# PF3D7_0525400, 7-helix-1 protein, Plasmodium falciparum

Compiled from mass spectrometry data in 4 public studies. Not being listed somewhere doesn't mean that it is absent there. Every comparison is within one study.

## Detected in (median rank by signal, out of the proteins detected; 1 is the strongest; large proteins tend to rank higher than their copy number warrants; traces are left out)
stage V gametocytes  no. 1400 of 2300 (1 study)
asexual blood stage (Plasmodium falciparum with Homo sapiens)  no. 2300 of 5900 (1 study)
cultured cells  no. 2100 of 3900 (2 studies, 1700 to 2400)
gametocytes  no. 2700 of 4300 (1 study)

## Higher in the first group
GID1 knockout vs wild type — Plasmodium falciparum parasites in cultured human red blood cells, whole cell lysate — 1.5× (n=5)
GID2 knockout vs wild type — Plasmodium falciparum parasites in cultured human red blood cells, whole cell lysate — 1.8× (n=5)